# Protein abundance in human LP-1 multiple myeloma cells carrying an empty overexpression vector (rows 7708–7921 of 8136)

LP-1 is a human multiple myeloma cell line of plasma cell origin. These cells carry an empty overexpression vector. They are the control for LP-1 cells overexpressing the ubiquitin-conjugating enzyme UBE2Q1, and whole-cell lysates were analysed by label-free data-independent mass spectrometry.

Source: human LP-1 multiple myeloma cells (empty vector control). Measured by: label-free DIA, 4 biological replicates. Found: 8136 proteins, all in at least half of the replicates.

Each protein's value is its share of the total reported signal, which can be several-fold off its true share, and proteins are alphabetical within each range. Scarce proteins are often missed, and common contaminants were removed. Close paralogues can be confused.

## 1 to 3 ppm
gene	name
ABCG2	Broad substrate specificity ATP-binding cassette transporter ABCG2
ACE2	Angiotensin-converting enzyme 2
ADCK5	Uncharacterized aarF domain-containing protein kinase 5
ADPRM	Manganese-dependent ADP-ribose/CDP-alcohol diphosphatase
AKAP12	A-kinase anchor protein 12
AKR1D1	Aldo-keto reductase family 1 member D1
ALS2	Alsin
ANK2	Ankyrin-2
ANKHD1-EIF4EBP3	ANKHD1-EIF4EBP3 readthrough
ANO8	Anoctamin-8
APEX2	DNA-(apurinic or apyrimidinic site) endonuclease 2
ASH1L	Histone-lysine N-methyltransferase ASH1L
ASXL1	Polycomb group protein ASXL1
ATF7IP2	Activating transcription factor 7-interacting protein 2
AZI2	5-azacytidine-induced protein 2
BORA	Protein aurora borealis
BRCA2	Breast cancer type 2 susceptibility protein
C2orf68	UPF0561 protein C2orf68
CADPS2	Calcium-dependent secretion activator 2
CALCOCO2	Calcium-binding and coiled-coil domain-containing protein 2
CBFA2T2	Protein CBFA2T2
CCDC28B	Coiled-coil domain-containing protein 28B
CCDC32	Coiled-coil domain-containing protein 32
CCPG1	Cell cycle progression protein 1
CCR1	C-C chemokine receptor type 1
CD79B	B-cell antigen receptor complex-associated protein beta chain
CDC42BPB	Serine/threonine-protein kinase MRCK beta
CDKN1C	Cyclin-dependent kinase inhibitor 1C
CEP95	Centrosomal protein of 95 kDa
CERS5	Ceramide synthase 5
CITED2	Cbp/p300-interacting transactivator 2
CLSTN1	Calsyntenin-1
COA8	Cytochrome c oxidase assembly factor 8
COL1A2	Collagen alpha-2(I) chain
COQ10B	Coenzyme Q-binding protein COQ10 homolog B, mitochondrial
COQ8B	Atypical kinase COQ8B, mitochondrial
CPNE2	Copine-2
CRACD	Capping protein-inhibiting regulator of actin dynamics
CRYL1	Lambda-crystallin homolog
CSNK1G1	Casein kinase I isoform gamma-1
DCLRE1B	5' exonuclease Apollo
DDX12P	Putative ATP-dependent DNA helicase DDX12
DEPDC1	DEP domain-containing protein 1A
DKK3	Dickkopf-related protein 3
DLG5	Disks large homolog 5
DNAJC25	DnaJ homolog subfamily C member 25
DPY19L3	Protein C-mannosyl-transferase DPY19L3
DSC2	Desmocollin-2
DTWD1	tRNA-uridine aminocarboxypropyltransferase 1
DUS4L	tRNA-dihydrouridine(20a/20b) synthase [NAD(P)+]-like
DUSP4	Dual specificity protein phosphatase 4
DVL1	Segment polarity protein dishevelled homolog DVL-1
DYNC2H1	Cytoplasmic dynein 2 heavy chain 1
EEF2KMT	Protein-lysine N-methyltransferase EEF2KMT
EEIG1	Early estrogen-induced gene 1 protein
EFCAB14	EF-hand calcium-binding domain-containing protein 14
ETS1	Protein C-ets-1
FANCC	Fanconi anemia group C protein
FOSL2	Fos-related antigen 2
FOXM1	Forkhead box protein M1
GBP4	Guanylate-binding protein 4
GPR15	G-protein coupled receptor 15
HACE1	E3 ubiquitin-protein ligase HACE1
HAL	Histidine ammonia-lyase
HBP1	HMG box-containing protein 1
HEXD	Hexosaminidase D
HIC1	Hypermethylated in cancer 1 protein
HINFP	Histone H4 transcription factor
HIVEP2	Transcription factor HIVEP2
HLA-DQA1	HLA class II histocompatibility antigen, DQ alpha 1 chain
HMGCR	3-hydroxy-3-methylglutaryl-coenzyme A reductase
HNRNPA1L2	Heterogeneous nuclear ribonucleoprotein A1-like 2
HOMER2	Homer protein homolog 2
HPS1	BLOC-3 complex member HPS1
ID3	DNA-binding protein inhibitor ID-3
IFT56	Intraflagellar transport protein 56
IGFBP2	Insulin-like growth factor-binding protein 2
ITPRIPL1	Inositol 1,4,5-trisphosphate receptor-interacting protein-like 1
JMJD4	2-oxoglutarate and iron-dependent oxygenase JMJD4
KAT6B	Histone acetyltransferase KAT6B
KCTD2	BTB/POZ domain-containing protein KCTD2
KCTD7	BTB/POZ domain-containing protein KCTD7
KIAA2012	Uncharacterized protein KIAA2012
KLHL20	Kelch-like protein 20
KLHL42	Kelch-like protein 42
KMT5A	N-lysine methyltransferase KMT5A
KPNA5	Importin subunit alpha-6
KREMEN2	Kremen protein 2
LAMA2	Laminin subunit alpha-2
LAT2	Linker for activation of T-cells family member 2
LGALS7	Galectin-7
LPL	Lipoprotein lipase
LRRC8C	Volume-regulated anion channel subunit LRRC8C
LRRCC1	Leucine-rich repeat and coiled-coil domain-containing protein 1
LTO1	Protein LTO1 homolog
LYSMD3	LysM and putative peptidoglycan-binding domain-containing protein 3
MAGEA12	Melanoma-associated antigen 12
MAGEB2	Melanoma-associated antigen B2
MARCHF6	E3 ubiquitin-protein ligase MARCHF6
MARK1	Serine/threonine-protein kinase MARK1
MBLAC1	Metallo-beta-lactamase domain-containing protein 1
MCPH1	Microcephalin
MEGF9	Multiple epidermal growth factor-like domains protein 9
MET	Hepatocyte growth factor receptor
MLX	Max-like protein X
MLXIP	MLX-interacting protein
MRS2	Magnesium transporter MRS2 homolog, mitochondrial
MTMR4	Phosphatidylinositol-3,5-bisphosphate 3-phosphatase MTMR4
MTMR8	Phosphatidylinositol-3,5-bisphosphate 3-phosphatase MTMR8
MTUS1	Microtubule-associated tumor suppressor 1
MYO1H	Unconventional myosin-Ih
MYO9A	Unconventional myosin-IXa
NAIF1	Nuclear apoptosis-inducing factor 1
NAV1	Neuron navigator 1
NBPF8	NBPF family member NBPF8
NPL	N-acetylneuraminate lyase
NR2F1	COUP transcription factor 1
NR3C2	Mineralocorticoid receptor
NSUN3	tRNA (cytosine(34)-C(5))-methyltransferase, mitochondrial
NUDT22	Uridine diphosphate glucose pyrophosphatase NUDT22
OCC1	Overexpressed in colon carcinoma 1 protein
PALS1	Protein PALS1
PARP9	Protein mono-ADP-ribosyltransferase PARP9
PBX1	Pre-B-cell leukemia transcription factor 1
PCNX3	Pecanex-like protein 3
PECR	Peroxisomal trans-2-enoyl-CoA reductase
PEDS1	Plasmanylethanolamine desaturase 1
PLAUR	Urokinase plasminogen activator surface receptor
PLCL1	Inactive phospholipase C-like protein 1
PLEKHO1	Pleckstrin homology domain-containing family O member 1
POLH	DNA polymerase eta
PPFIBP2	Liprin-beta-2
PRKACB	cAMP-dependent protein kinase catalytic subunit beta
PROSER3	Proline and serine rich 3
PSEN2	Presenilin-2
PTPRJ	Receptor-type tyrosine-protein phosphatase eta
Q9UF83	Uncharacterized protein DKFZp434B061
RAD51B	DNA repair protein RAD51 homolog 2
RASAL2	Ras GTPase-activating protein nGAP
RASGRP2	RAS guanyl-releasing protein 2
RCAN1	Calcipressin-1
RGS19	Regulator of G-protein signaling 19
RILPL2	RILP-like protein 2
RPS6KA6	Ribosomal protein S6 kinase alpha-6
RXRA	Retinoic acid receptor RXR-alpha
SBF2	Myotubularin-related protein 13
SCMH1	Polycomb protein SCMH1
SDHD	Succinate dehydrogenase [ubiquinone] cytochrome b small subunit, mitochondrial
SEMA4C	Semaphorin-4C
SEPTIN3	Neuronal-specific septin-3
SETD5	Histone-lysine N-methyltransferase SETD5
SIPA1L3	Signal-induced proliferation-associated 1-like protein 3
SLC25A42	Mitochondrial coenzyme A transporter SLC25A42
SLC26A2	Sulfate transporter
SLC41A3	Solute carrier family 41 member 3
SLC47A1	Multidrug and toxin extrusion protein 1
SMPD1	Sphingomyelin phosphodiesterase
SMUG1	Single-strand selective monofunctional uracil DNA glycosylase
SNX24	Sorting nexin-24
SPATA33	Spermatogenesis-associated protein 33
SSBP2	Single-stranded DNA-binding protein 2
ST3GAL6	Type 2 lactosamine alpha-2,3-sialyltransferase
TAFAZZIN	Tafazzin
TANC1	Protein TANC1
TGFBR3	Transforming growth factor beta receptor type 3
TICRR	Treslin
TIMP3	Metalloproteinase inhibitor 3
TLL1	Tolloid-like protein 1
TMEM101	Transmembrane protein 101
TMEM120B	Transmembrane protein 120B
TMEM44	Transmembrane protein 44
TMTC3	Protein O-mannosyl-transferase TMTC3
TNFRSF10D	Tumor necrosis factor receptor superfamily member 10D
TNKS	Poly [ADP-ribose] polymerase tankyrase-1
TNRC6C	Trinucleotide repeat-containing gene 6C protein
TRAJ6	T cell receptor alpha joining 6
TRIM59	Tripartite motif-containing protein 59
TRPM7	Transient receptor potential cation channel subfamily M member 7
TUFT1	Tuftelin
TUSC2	Tumor suppressor candidate 2
UBXN2A	UBX domain-containing protein 2A
UBXN2B	UBX domain-containing protein 2B
UBXN8	UBX domain-containing protein 8
ULK1	Serine/threonine-protein kinase ULK1
USP46	Ubiquitin carboxyl-terminal hydrolase 46
WASL	Actin nucleation-promoting factor WASL
WNT10B	Protein Wnt-10b
YAE1	Protein YAE1 homolog
ZBED1	E3 SUMO-protein ligase ZBED1
ZBTB3	Zinc finger and BTB domain-containing protein 3
ZBTB34	Zinc finger and BTB domain-containing protein 34
ZC4H2	Zinc finger C4H2 domain-containing protein
ZDHHC18	Palmitoyltransferase ZDHHC18
ZDHHC21	Palmitoyltransferase ZDHHC21
ZNF134	Zinc finger protein 134
ZNF3	Zinc finger protein 3
ZNF335	Zinc finger protein 335
ZNF407	Zinc finger protein 407
ZNF417	Zinc finger protein 417
ZNF473	Zinc finger protein 473
ZNF525	Zinc finger protein 525
ZNF564	Zinc finger protein 564
ZNF646	Zinc finger protein 646
ZNF664	Zinc finger protein 664
ZNF76	Zinc finger protein 76
ZSCAN21	Zinc finger and SCAN domain-containing protein 21

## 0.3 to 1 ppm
gene_name	description
AGBL1	Cytosolic carboxypeptidase 4
ANAPC11	Anaphase-promoting complex subunit 11
EPB41L5	Band 4.1-like protein 5
FBXL7	F-box/LRR-repeat protein 7
ICOSLG	ICOS ligand
IGFBP7	Insulin-like growth factor-binding protein 7
SREBF2	Sterol regulatory element-binding protein 2
VPS54	Vacuolar protein sorting-associated protein 54